# Candida albicans Proteasome regulatory particle lid subunit (RPN12)

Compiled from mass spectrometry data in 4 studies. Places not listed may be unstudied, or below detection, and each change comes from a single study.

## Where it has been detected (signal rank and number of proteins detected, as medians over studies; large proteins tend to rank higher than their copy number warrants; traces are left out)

- cultured cells — #1100 of 3600 (3 studies, 860 to 1600)
- bone marrow-derived macrophages (Mus musculus with Candida albicans) — #3200 of 9300 (1 study)

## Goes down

- Spider medium vs YNB minimal medium [Candida albicans SC5314 cells]: 1.9-fold (n=4)